== Macaca fascicularis EGM_06191, Cullin family profile domain-containing protein [A0A2K5WMS0] ==

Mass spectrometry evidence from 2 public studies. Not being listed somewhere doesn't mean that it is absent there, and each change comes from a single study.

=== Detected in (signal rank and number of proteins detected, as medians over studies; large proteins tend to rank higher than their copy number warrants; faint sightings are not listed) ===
- cerebral cortex	#1200 of 5300 (1 study)
- spinal cord	#1200 of 5200 (1 study)
- liver	#2700 of 4300 (1 study)